**Newly formed somites versus anterior presomitic mesoderm proteins in E10.5 mouse embryos**

Freshly segmented somites were compared with the anterior presomitic mesoderm that lies immediately behind them in E10.5 mouse embryo tails. The two tissues are adjacent and closely related, differing mainly in whether segmentation and epithelialisation have taken place.

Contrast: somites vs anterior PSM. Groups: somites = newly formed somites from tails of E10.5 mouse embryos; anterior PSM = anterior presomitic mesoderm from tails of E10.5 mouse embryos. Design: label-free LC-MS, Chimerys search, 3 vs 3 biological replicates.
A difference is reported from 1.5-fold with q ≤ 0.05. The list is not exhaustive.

Of 7332 proteins compared, 6 were higher and 2 lower in “somites” than in “anterior PSM”.

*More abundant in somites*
* Pdgfrb [E9QN12] — 16-fold, q=0.05
* Mfap2 [Q99PM0] — 11-fold, q=0.04
* Slc25a32 [Q8BMG8] — 6.4-fold, q=0.05
* Ghitm [Q91VC9] — 3.5-fold, q=0.05
* Aldh1a2 [Q62148] — 2.8-fold, q=0.05
* Peg3 [Q3URU2] — 2.6-fold, q=0.05

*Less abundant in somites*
* Fat1 [A0A1L1SQU7] — 2.2-fold, q=0.05
* Ptk7 [Q8BKG3] — 1.6-fold, q=0.05

Aldh1a2, the enzyme that makes retinoic acid in somites, is higher in the somites, as is the receptor Pdgfrb. Fat1 and Ptk7, planar-polarity-related membrane proteins, are modestly lower.